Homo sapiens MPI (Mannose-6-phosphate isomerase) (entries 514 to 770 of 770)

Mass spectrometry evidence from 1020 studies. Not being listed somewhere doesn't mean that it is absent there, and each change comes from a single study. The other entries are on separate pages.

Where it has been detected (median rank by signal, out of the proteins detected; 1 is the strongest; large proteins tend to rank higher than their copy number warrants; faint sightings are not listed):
  skin fibroblasts | rank 2700 of 4100 (7 studies, 1400 to 5400)
  SK-N-SH cells (Homo sapiens with Severe acute respiratory syndrome coronavirus 2) | rank 2800 of 4600 (1 study)
  glioma stem cells | rank 3800 of 8500 (2 studies, 3100 to 4600)
  embryonic stem cells | rank 3500 of 7200 (5 studies, 2400 to 4000)
  NB4 cells | rank 2900 of 4900 (2 studies, 2000 to 3900)
  HPAC cells | rank 3300 of 6100 (1 study)
  tumor pericytes | rank 3100 of 5600 (1 study)
  ovarian carcinoma | rank 2800 of 4400 (1 study)
  NB1 cells | rank 3800 of 8300 (2 studies, 3800 to 3900)
  patient-derived tumoroids | rank 3400 of 6600 (1 study)
  CaOV3 cells | rank 3000 of 5000 (1 study)
  pericytes | rank 3400 of 6500 (1 study)
  EOL-1 cells | rank 3200 of 5900 (1 study)
  EA.hy926 cells | rank 3700 of 7900 (2 studies, 3200 to 4300)
  1321N1 cells | rank 4400 of 11000 (1 study)
  transplanted colon organoids | rank 3500 of 6700 (1 study)
  monocyte-derived mature dendritic cells | rank 2600 of 3800 (1 study)
  BT40 cells | rank 2900 of 4600 (1 study)
  UM-UC-3 cells | rank 3100 of 5200 (1 study)
  BE(2)-C cells | rank 3700 of 7400 (1 study)
  C-28/I2 cells | rank 2700 of 3800 (1 study)
  iPSC-derived endothelial cells | rank 3500 of 6700 (1 study)
  pericytes (Homo sapiens with Human immunodeficiency virus 1 with Severe acute respiratory syndrome coronavirus 2) | rank 3500 of 6500 (1 study)
  monocyte-derived macrophages | rank 3300 of 5800 (5 studies, 2200 to 3900)
  head and neck squamous cell carcinoma tumor | rank 4100 of 9200 (1 study)
  breast tumor | rank 3000 of 4900 (3 studies, 1900 to 3000)
  MDA-MB-468 cells | rank 3600 of 6700 (3 studies, 2500 to 4000)
  Huh7 cells | rank 3900 of 7900 (6 studies, 2800 to 4500)
  SNU-C5 cells | rank 3900 of 8000 (1 study)
  U2OS cells | rank 3700 of 7000 (10 studies, middle half 3100 to 4000)
  HFFF2 cells | rank 3600 of 6700 (1 study)
  pericytes (Homo sapiens with Severe acute respiratory syndrome coronavirus 2) | rank 3500 of 6500 (1 study)
  induced pluripotent stem cells | rank 3900 of 7900 (12 studies, middle half 3300 to 4100)
  gastric cancer cell lines | rank 3800 of 7500 (1 study)
  osteosarcoma cells | rank 3700 of 7100 (1 study)
  embryoid bodies | rank 4300 of 9500 (1 study)
  Calu-3 cells | rank 3800 of 7400 (2 studies, 3100 to 4500)
  OVSAHO cells | rank 3100 of 5000 (1 study)
  DKFZ-BT40 cells | rank 3300 of 5600 (1 study)
  A431 cells | rank 3500 of 6200 (2 studies, 3000 to 4000)
  trophectoderm-like cells | rank 4200 of 8600 (1 study)
  SKM-1 cells | rank 3500 of 6000 (1 study)
  HFF-1 cells | rank 3300 of 5400 (3 studies, 2800 to 3500)
  aortic smooth muscle cells | rank 3300 of 5300 (1 study)
  bone marrow mesenchymal stem cells | rank 3400 of 5500 (2 studies, 2700 to 4100)
  SEM cells | rank 4100 of 8100 (1 study)
  metastatic pancreatic ductal adenocarcinoma tumor | rank 3800 of 7000 (1 study)
  A549 cells (Homo sapiens with Influenza B virus) | rank 3400 of 5300 (1 study)
  SK-N-BE(2) cells (Homo sapiens with Human alphaherpesvirus 3) | rank 3500 of 5600 (1 study)
  HCCLM3 cells | rank 3600 of 5800 (1 study)
  PLB-985 cells | rank 3600 of 5900 (1 study)
  JHOC-5 cells | rank 3900 of 6900 (2 studies, 2600 to 5100)
  pluripotent stem cells | rank 3500 of 5600 (1 study)
  NIH:OVCAR-3 cells | rank 3300 of 4900 (1 study)
  SH-SY5Y cells | rank 4200 of 8000 (10 studies, middle half 4000 to 4700)
  T2 cells | rank 3300 of 4700 (1 study)
  PL-21 cells | rank 3600 of 5700 (1 study)
  HL-60 cells | rank 3600 of 5500 (2 studies, 3500 to 3600)
  Hep3B2.1-7 cells | rank 3900 of 6600 (1 study)
  SNU-423 cells | rank 3900 of 6600 (1 study)
  osteoblasts | rank 4100 of 7100 (1 study)
  ES-2 cells | rank 3400 of 4800 (1 study)
  giant cell tumor of bone cells | rank 4100 of 7000 (1 study)
  KM12L4a cells | rank 3600 of 5600 (1 study)
  ovarian clear cell carcinoma cells | rank 3800 of 6100 (1 study)
  SaOS-2 cells | rank 3600 of 5400 (2 studies, 2400 to 4900)
  KURAMOCHI cells | rank 3500 of 5100 (1 study)
  foreskin fibroblasts | rank 4300 of 7200 (1 study)
  K029A cells | rank 4000 of 6300 (1 study)
  hepatic stellate cells | rank 4000 of 6400 (1 study)
  EBC-1 cells | rank 4300 of 7100 (1 study)
  CD8+ CAR-T cells | rank 4200 of 6400 (1 study)
  A375R cells | rank 3900 of 5600 (1 study)
  Huh7 cells (Homo sapiens with MERS coronavirus) | rank 4300 of 6900 (1 study)
  Huh7 cells (Homo sapiens with SARS coronavirus) | rank 4200 of 6500 (1 study)
  mesangial cells | rank 4400 of 6800 (1 study)
  liver sinusoidal endothelial cells | rank 4400 of 6800 (1 study)
  BLM cells | rank 4700 of 7700 (1 study)
  NCI-H292 cells | rank 4100 of 6000 (1 study)
  SU.86.86 cells | rank 4800 of 7900 (1 study)
  RCC4 cells | rank 4300 of 6300 (1 study)
  Mast97 cells | rank 5500 of 8700 (1 study)
  KCNR cells | rank 5600 of 8700 (1 study)
  MAST109 cells | rank 5800 of 8700 (1 study)

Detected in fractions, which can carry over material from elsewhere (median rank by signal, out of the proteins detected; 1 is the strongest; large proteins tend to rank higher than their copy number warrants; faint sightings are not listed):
  spinal cord, synaptoneurosomes | rank 500 of 5500 (1 study)
  seminal plasma, extracellular vesicles | rank 340 of 2200 (1 study)
  retina, lysis buffer extract | rank 500 of 4400 (1 study)
  fibroblasts, cytosol (Homo sapiens with Murine respirovirus) | rank 760 of 5900 (1 study)
  fibroblasts, cytosol | rank 790 of 6100 (1 study)
  frontal cortex, aggregate-depleted supernatant | rank 400 of 1500 (1 study)
  HEK293 cells, cytosol | rank 600 of 3500 (1 study)
  MDS-L cells, nucleus | rank 500 of 2400 (1 study)
  LS1034 cells, culture medium | rank 800 of 5700 (1 study)
  HEK293F cells, cytosol | rank 680 of 2900 (1 study)
  brain white matter, myelin | rank 860 of 4600 (1 study)
  HEK293F cells, cytoplasm | rank 990 of 5700 (1 study)
  white matter, extracellular vesicles | rank 860 of 3500 (1 study)
  retina, RIPA buffer extract | rank 1000 of 4600 (1 study)
  SU-DHL-5 cells, chromatin | rank 890 of 3400 (1 study)
  HEK293 cells, soluble fraction | rank 1000 of 4300 (1 study)
  iPSC-derived astrocytes, culture medium | rank 870 of 3100 (1 study)
  LNCaP cells, extracellular vesicles | rank 970 of 3800 (1 study)
  HCT116 cells, cytoplasm | rank 930 of 3200 (1 study)
  angular gyrus, Sarkosyl-soluble fraction | rank 1100 of 4000 (1 study)
  angular gyrus, sarkosyl-insoluble fraction | rank 1500 of 7500 (1 study)
  SW480 cells, culture medium | rank 1300 of 5100 (1 study)
  engineered vascular tissue, soluble extract | rank 2100 of 8100 (1 study)

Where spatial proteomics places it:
  cytosol | U2OS cells, Flp-In 293 cells, HEK293 cells, SGBS adipocytes, SGBS preadipocytes, iPSC-CMs, CFBE41o- cells, A549 cells

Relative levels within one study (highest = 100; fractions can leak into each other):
  haematopoietic and lymphoid cancer cell lines 100, prostate cancer cell lines 79, large intestine cancer cell lines 64, autonomic ganglia cancer cell lines 55, down to urinary tract cancer cells 27
  SK-BR-3 cells 100, MCF7 cells 85, LCC2 cells 83, HCC1569 cells 64, down to HCC1187 cells 39
  T47D cells 100, MCF7 cells 60, HCC1419 cells 54, HCC38 cells 46, down to BT-20 cells 25
  ME-1 cells 100, HEL92.1.7 cells 89, MM1 cells 78, ML-2 cells 76, down to NB4 cells 19
  A375 cells 100, G-361 cells 64, RPMI-7951 cells 46, SH-4 cells 42, down to SK-MEL-1 cells 18
  ALL-PO cells 100, COG-LL-394h cells 82, MHH-CALL-2 cells 81, NALL-1 cells 74, down to A3 cells 28
  COR-L24 cells 100, TT cells 67, KYSE-270 cells 44, SU.86.86 cells 22
  HEK293T cells 100, SK-N-AS cells 34, Jurkat cells 26, CAL-33 cells 17
  adipocytes 100, white adipose tissue 65, stromal vascular fraction 49
  HEK293T cells 100, HCT116 cells 34, RPE1 cells 32, U2OS cells 29
  HuH-1 cells 100, PLC/PRF/5 cells 73, HepG2 cells 69, HuH-6 cells 55, down to PH5CH hepatocytes 24
  MCF7 cells 100, NCI-H2030 cells 85, NCI-H1975 cells 83, Jurkat cells 73, down to BLM cells 34
  PANC-1 cells 100, Panc 10.05 cells 95, MIA PaCa-2 cells 67, AsPC-1 cells 40, down to SW1990 cells 32
  LNCaP cells 100, RKO cells 48, HEK293 cells 39, HepG2 cells 31, down to U2OS cells 3
  HuH-1 cells 100, PLC/PRF/5 cells 72, HepG2 cells 69, Huh-6 cells 54, down to PH5CM-LTb1 cells 4
  IGROV1 cells 100, JHOC-5 cells 44, A2780 cells 43, SK-OV-3 cells 42, down to ES-2 cells 24
  K562 cells 100, MOLM-16 cells 86, NOMO-1 cells 20

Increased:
  RTCB knockout vs non-targeting control, both pre-treated with interferon alpha — human A549 lung adenocarcinoma cells pre-treated with interferon alpha — quantified only in RTCB KO (n=4)
  SARS-CoV-2 infection (24 h) vs mock — human Calu-3 cells — 1.5x (n=3)
  TWS119 (7 µmol/L) vs DMSO — chronically stimulated human primary CD8+ T cells expanded in culture — 1.5x (n=3)
  day 43 vs day 0 of differentiation — human cerebral organoids derived from stem cells — 1.4x (n=4)
  day 70 vs day 0 of differentiation — human cerebral organoids derived from stem cells — 1.6x (n=4)
  day 120 vs day 0 of differentiation — human cerebral organoids derived from stem cells — 1.7x (n=4)
  subarachnoid hemorrhage vs control — cerebrospinal fluid from human patients — 1.4x (n=4)
  cortical organoids (IDMA medium) vs undifferentiated iPSCs — 10-week cortical organoids differentiated from human induced pluripotent stem cells vs human induced pluripotent stem cells (UCLiOO017-A-1 line) — 1.9x (n=3)
  Torin vs DMSO — cultured human cells (FamC set) — 1.4x (n=4)
  60 days of differentiation vs undifferentiated stem cells — human neocortex-derived neuroepithelial stem cell cultures — 5.4x (n=3)
  90 days of differentiation vs undifferentiated stem cells — human neocortex-derived neuroepithelial stem cell cultures — 6.8x (n=3)
  120 days of differentiation vs undifferentiated stem cells — human neocortex-derived neuroepithelial stem cell cultures — 2.8x (n=2)
  embryoid body differentiation vs undifferentiated stem cells — embryoid bodies differentiated from human HS980 embryonic stem cells vs human HS980 embryonic stem cells — 1.4x (n=3)
  Barrett's esophagus vs normal esophagus — esophageal biopsies from humans — 2.7x (n=5)
  gefitinib-resistant HCC827/GR vs parental HCC827 — human HCC827 lung adenocarcinoma cells — 1.8x (n=3)
  SMARCA4 knockdown vs control — human HDMB03 Group 3 medulloblastoma cells — 2x (n=4)
  heat shock vs control — crude chromatin fraction of human HEK293 cells — 5x (n=3)
  heat shock followed by recovery vs control — crude chromatin fraction of human HEK293 cells — 4x (n=3)
  TSPAN2 overexpression vs CD63 overexpression — extracellular vesicles from human HEK-293T cells — 2.1x (n=3)
  day 20 of HC3X differentiation vs day 0 undifferentiated — human induced pluripotent stem cells undergoing hepatogenic differentiation — 6.5x (n=4)
  miR-940 overexpression vs control pre-miR transfection — human HT-1080 fibrosarcoma cells — 1.6x (n=4)
  PHD2 and GSTP1 double knockout vs control — human HT29 colorectal cancer cells — 2.3x (n=3)
  Inflachromene (5 days) vs untreated — proliferative early-passage human IMR90 lung fibroblasts — 1.8x (n=3)
  day 1 vs day 0 of neuronal differentiation — H9 human embryonic stem cells differentiating into induced neurons by NGN2 induction — 1.5x (n=2)
  day 2 vs day 0 of neuronal differentiation — H9 human embryonic stem cells differentiating into induced neurons by NGN2 induction — 1.8x (n=2)
  day 4 vs day 0 of neuronal differentiation — H9 human embryonic stem cells differentiating into induced neurons by NGN2 induction — 2.1x (n=2)
  day 6 vs day 0 of neuronal differentiation — H9 human embryonic stem cells differentiating into induced neurons by NGN2 induction — 2x (n=2)
  day 7 of neuronal induction vs undifferentiated iPSCs — human iPSC-derived cells carrying doxycycline-inducible NGN2, cultured feeder-free — 2.2x (n=3)
  day 14 of neuronal induction vs undifferentiated iPSCs — human iPSC-derived cells carrying doxycycline-inducible NGN2, cultured feeder-free — 2.1x (n=3)
  day 60 vs day 5 of maturation, wild type — human iPSC-derived cardiomyocytes — 3.1x (n=3)
  day 60 vs day 5 of maturation, cTnC D65A mutant — human iPSC-derived cardiomyocytes — 3x (n=3)
  chronic BRAF-inhibitor resistant vs parental, both DMSO-treated — human K029A melanoma cells — 1.7x (n=3)
  differentiation day 2 (48 h) vs proliferating myoblasts (day -1) — immortalized human KM155C25 skeletal muscle satellite cells — 1.6x (n=3)
  differentiation day 3 (72 h) vs proliferating myoblasts (day -1) — immortalized human KM155C25 skeletal muscle satellite cells — 2.2x (n=3)
  differentiation day 4 (96 h) vs proliferating myoblasts (day -1) — immortalized human KM155C25 skeletal muscle satellite cells — 2.7x (n=3)
  LNCaP prostate cancer cells vs benign RWPE-1 cells, both in MEM — human LNCaP prostate cancer cells vs human RWPE-1 benign prostate epithelial cells — 3.3x (n=3)
  long-term estrogen-deprived (LTED) vs parental, both serum-starved and unstimulated — human MCF7 breast cancer cells — 1.6x (n=3)
  long-term estrogen-deprived (LTED) cells in their own estrogen-free medium vs parental cells in normal medium — human MCF7 breast cancer cells — 1.9x (n=3)
  long-term estrogen deprivation vs parental regular medium — human MCF7 breast cancer cells — 2.3x (n=3)
  CD44 siRNA knockdown vs control — human MDA-MB-231 breast cancer cells — 1.4x (n=3)
  Melbourne Medium vs conventional DMEM, both in 2D culture — human MDA-MB-231 breast cancer cells — 1.5x (n=4)
  MDA-MB-231 triple-negative breast cancer cells vs non-tumorigenic MCF-10A cells — human MDA-MB-231 breast cancer cells vs human MCF-10A breast epithelial cells — 3.7x (n=9)
  RMC-7977 (168 h) vs DMSO — human PANC-1 pancreatic cancer cells — 1.6x (n=3)
  day 59 duct-like organoids vs day 13 pancreatic progenitors — pancreatic cells differentiated in vitro from human embryonic stem cell line HUES8 — 1.9x (n=3)
  5 uM brequinar (24 h) vs DMSO — human PaTu-8988T pancreatic cancer cells — 1.3x (n=3)
  day 8 vs day 0 of neuronal induction, 2D culture — human ReNcell neural stem cells differentiated into neurons — 1.7x (n=2)
  day 18 vs day 0 of neuronal induction, 2D culture — human ReNcell neural stem cells differentiated into neurons — 1.6x (n=2)
  FT671 vs DMSO, undifferentiated — human SH-SY5Y neuroblastoma cells — 1.7x (n=3)
  retinoic acid then retinoic acid plus TPA in 10% FBS for 6 days vs undifferentiated — human SH-SY5Y neuroblastoma cells — 2x (n=3)
  differentiation for 10 days vs undifferentiated, wild type — human SH-SY5Y neuroblastoma cells — 1.6x (n=3)
  3D culture vs 2D culture — human SK-HEP-1 hepatocellular carcinoma cells — 1.7x (n=4)
  KSR1 knockout vs parental — human SK-MEL-239 BRAF V600E melanoma cells — 1.8x (n=3)
  hypoxia vs normoxia, both at pH 7.4 — human SW1222 colorectal cancer cells — 2.4x (n=3)
  hypoxia vs normoxia, both at pH 6.4 — human SW1222 colorectal cancer cells — 2.6x (n=3)
  semantic dementia vs non-demented controls — laser-microdissected grey matter of temporal cortex from human post-mortem brain — 1.6x (n=22)
  early-onset Alzheimer's disease vs age-matched cognitively unimpaired younger controls — post-mortem middle temporal lobe grey matter from human donors — 2.2x (n=11)
  U266 EVs vs MM.1s EVs — extracellular vesicles from human U266 multiple myeloma cells vs extracellular vesicles from human MM.1s multiple myeloma cells — 2.7x (n=3)
  DON plus prostratin vs untreated — human U937 promonocytic cells — 1.3x (n=3)
  TA shRNA knockdown vs wild type (10 days) — human WaGa Merkel cell carcinoma cells — 1.8x (n=3)
  etoposide-resistant WERI-ETOR vs parental WERI-RB1 — human WERI-RB1 retinoblastoma cells — 2x (n=5)

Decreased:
  CR-1-31-B (10 nM, 36 h) vs DMSO — human A375 melanoma cells — 1.9x (n=4)
  BRAF-inhibitor-resistant A375R vs parental A375, both DMSO-treated — BRAF-inhibitor-resistant human A375R melanoma cells selected with PLX4032 vs human A375 melanoma cells — 1.7x (n=4)
  3D culture vs 2D adherent culture, control shGFP cells — human A673 Ewing sarcoma cells — 1.5x (n=3)
  osteogenic induction for 14 days vs growth medium (day 0), mock control cells — human ASC/TERT1 adipose-derived mesenchymal stem cells carrying an empty vector — 1.8x (n=3)
  EBV infection (2 days) vs uninfected — primary B cells isolated from human peripheral blood and cultured — 1.3x (n=3)
  EBV infection (4 days) vs uninfected — primary B cells isolated from human peripheral blood and cultured — 1.5x (n=3)
  EBV infection (7 days) vs uninfected — primary B cells isolated from human peripheral blood and cultured — 1.5x (n=3)
  EBV infection (28 days) vs uninfected — primary B cells isolated from human peripheral blood and cultured — 1.6x (n=3)
  IMT1 (96 h) vs untreated — cultured human cancer cells — 1.4x (n=5)
  96 h after BCR stimulation vs before stimulation — primary chronic lymphocytic leukemia B cells from peripheral blood of patients, cultured ex vivo — 2.1x (n=6)
  colorectal cancer tumor vs adjacent normal tissue — colon tissue from colorectal cancer patients — 1.7x (n=45)
  LIN28B siRNA vs non-targeting control siRNA — human Daoy medulloblastoma cells — 1.6x (n=3)
  neoplastic parenchyma vs histologically healthy acinar parenchyma — microdissected parenchymal regions of pancreas from pancreatic ductal adenocarcinoma patients — 2.9x (n=9)
  indisulam (24 h) vs DMSO — human HCT116 cells — 1.6x (n=6)
  AAV5 triple transfection (72 h) vs mock transfection — human FreeStyle 293-F (HEK293) suspension cells — 1.7x (n=3)
  ATP5F1B knockout vs wild type — human HEK293 cells — 1.8x (n=3)
  chronic heat stress 39 °C for 1 day vs 37 °C, wild type — human HEK293T cells — 1.6x (n=3)
  chronic heat stress 39 °C for 4 days vs 37 °C, wild type — human HEK293T cells — 1.6x (n=3)
  serum-free substitute vs fetal bovine serum at seeding, 1 week culture — 3D spheroids of primary human hepatocytes — 1.8x (n=4)
  HCMV infection (72 h) vs mock, in wild-type cells — human HFF-1 foreskin fibroblasts — 1.9x (n=4)
  MG132 (from 2 h after infection) vs no MG132, in vaccinia virus infection at 12 h — human HFFF-TERT fibroblasts — 1.4x (n=3)
  PSTK knockout vs wild type, both treated with BSO — human HT-1080 cells — 1.5x (n=5)
  day 7 of differentiation vs day 0 iPSCs — human Ff-I01 iPSCs differentiated into hepatocyte-like cells in 2D culture — 2.9x (n=3)
  day 9 of differentiation vs day 0 iPSCs — human Ff-I01 iPSCs differentiated into hepatocyte-like cells in 2D culture — 3.2x (n=3)
  day 11 of differentiation vs day 0 iPSCs — human Ff-I01 iPSCs differentiated into hepatocyte-like cells in 2D culture — 2.9x (n=3)
  day 13 of differentiation vs day 0 iPSCs — human Ff-I01 iPSCs differentiated into hepatocyte-like cells in 2D culture — 2.6x (n=3)
  day 17 of differentiation vs day 0 iPSCs — human Ff-I01 iPSCs differentiated into hepatocyte-like cells in 2D culture — 2.5x (n=2)
  chromophobe renal cell carcinoma tumour vs adjacent healthy kidney tissue — adjacent non-tumour kidney tissue from patients with chromophobe renal cell carcinoma — 1.5x (n=10)
  liver metastasis vs normal adjacent colon mucosa — liver tissue of patients with metastatic colorectal cancer vs colon tissue of patients with metastatic colorectal cancer — 2.3x (n=4)
  doxycycline-induced expanded PABPN1 (Ala16) vs vehicle — cytosolic fraction of human MB135 myoblasts with inducible PABPN1 Ala16 — 1.6x (n=3)
  FGF2 (24 h) vs control — human MCF-7 breast cancer cells — 1.7x (n=3)
  FGF4 (24 h) vs control — human MCF-7 breast cancer cells — 1.6x (n=3)
  STARD7 shRNA knockdown vs control shRNA — human MCF7 breast cancer cells — 1.6x (n=3)
  actinomycin D (18 h) vs untreated — human MDA-MB-231 breast cancer cells — 1.7x (n=5)
  BMH-21 (18 h) vs untreated — human MDA-MB-231 breast cancer cells — 1.6x (n=5)
  formalin-fixed paraffin-embedded vs fresh frozen preservation — WHO grade I meningioma tumour tissue from patients — 1.9x (n=8)
  DNMT3L knockout vs wild type — chromatin-enriched fraction of human H9 naive pluripotent stem cells — 2x (n=3)
  acinar cell carcinoma vs normal — formalin-fixed paraffin-embedded pancreas tissue from people — 1.7x (n=9)
  pancreatoblastoma vs normal — formalin-fixed paraffin-embedded pancreas tissue from people — 2.6x (n=9)
  pancreatic ductal adenocarcinoma vs normal — formalin-fixed paraffin-embedded pancreas tissue from people — 3.3x (n=9)
  long-term zinc treatment vs untreated — human PC-3 prostate cancer cells — 2.6x (n=3)
  JNJ-64619178 plus indisulam (96 h) vs DMSO — human PSN1 pancreatic cancer cells — 1.9x (n=8)
  10 µM TCBPA vs DMSO (8 days) — in vitro differentiated human SGBS adipocytes — 1.6x (n=4)
  differentiated vs undifferentiated, wild type — human SH-SY5Y neuroblastoma cells — 2.3x (n=3)
  oxaliplatin vs untreated, both with OGT knockdown — human SW620 colorectal cancer cells — quantified only in siOGT (n=3)
  Semliki Forest virus infection vs mock — human THP-1 cells — 2.3x (n=4)
  temozolomide for 21 days vs untreated — human U251 glioblastoma cells under continuous temozolomide treatment — 1.5x (n=5)
  reconditioning with whole blood vs decellularized — tissue-engineered human veins — 1.9x (n=15)

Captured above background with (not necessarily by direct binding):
  FLAG-AK2 pull-down vs empty vector pull-down, both SDA crosslinked in cells — anti-FLAG pull-downs from human 293 cells transfected with FLAG-AK2 vs anti-FLAG pull-downs from human 293 cells transfected with empty vector — 2.3x (n=3)
  TurboID-HMGB2 pull-down vs nuclear-localized TurboID control — streptavidin pull-downs of biotinylated proteins from human A375 melanoma cells expressing TurboID-HMGB2 vs streptavidin pull-downs of biotinylated proteins from human A375 melanoma cells expressing nuclear-localized TurboID — 3x (n=3)
  AGT-Mi-expressing cells vs untransfected cells, anti-AGT pull-down — anti-AGT immunoprecipitates from human HEK293 cells — 3.3x (n=3)
  APEX2-ULK1 vs APEX2 alone, both with FIP200 siRNA — APEX2 proximity-labelling streptavidin pull-downs from human HEK293 Flp-In T-REx cells — 3.1x (n=3)
  EV RNA-tagged pull-down vs control, 3 h co-incubation — RNA-binding protein pull-downs from human Jurkat T cells co-incubated with EVs from RBE cells — quantified only in EV RNA 3 h (n=3)
  3D spheroids (tumor-initiating cell enriched) vs 2D culture — human L3.6pl pancreatic cancer cells — 1.4x (n=2)
  3D spheroids (tumor-initiating cell enriched) vs 2D culture — human L3.6sl pancreatic cancer cells — 1.7x (n=2)

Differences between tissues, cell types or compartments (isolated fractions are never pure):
  primary adipocytes vs stromal vascular fraction — Homo sapiens — 2x higher (n=7)
  density fraction 4 (endo-lysosomal-enriched EVs) vs fraction 1 (plasma membrane-enriched EVs) — extracellular vesicles isolated by density gradient from postmortem brain tissue of individuals with Alzheimer's disease — 1.8x lower (n=8)
  density fraction 7 (mitochondria-enriched EVs) vs fraction 4 (endo-lysosomal-enriched EVs) — extracellular vesicles isolated by density gradient from postmortem brain tissue of individuals with Alzheimer's disease — 2.2x lower (n=8)
  density fraction 8 vs fraction 1 — extracellular vesicles isolated by density gradient from postmortem brain tissue of individuals with Alzheimer's disease — 4.4x lower (n=5)
  nucleus vs cytosol, resting cells — Homo sapiens CD4+ T cells — 6x lower (n=3)
  membrane/organelle fraction vs cytosol, resting cells — Homo sapiens CD4+ T cells — 4.7x lower (n=3)
  isolated cerebral vessels vs bulk cortical tissue — cortical brain tissue of healthy adult humans — 7.6x lower (n=4)
  nucleus vs cytoplasm in mock-infected cells — Homo sapiens cultured cells — 16x lower (n=4)
  nuclear fraction vs cytoplasmic fraction — Homo sapiens HEK293F cells — 10x lower (n=4)
  HepG2 cells vs PH5CH hepatocytes — Homo sapiens — 2.5x higher (n=3)
  Huh-7 Lunet hepatoma cells vs HEK293 cells — Homo sapiens — quantified only in HEK293 (n=4)
  hiPS cells vs HEK293 cells, both carrying inducible KRAB-dCas9 — Homo sapiens — 4x lower (n=3)
  monocytes vs CD8+ T cells — Homo sapiens — 5x lower (n=4)
  nucleus vs whole cell input — human neural stem cells — 1.7x lower (n=4)
  nucleus vs cytosol — human neural stem cells — 1.8x lower (n=4)
  islets vs exocrine tissue, non-pregnant — Homo sapiens — 2x lower (n=6)
  stroma vs tumor epithelium — Homo sapiens — 1.8x higher (n=15)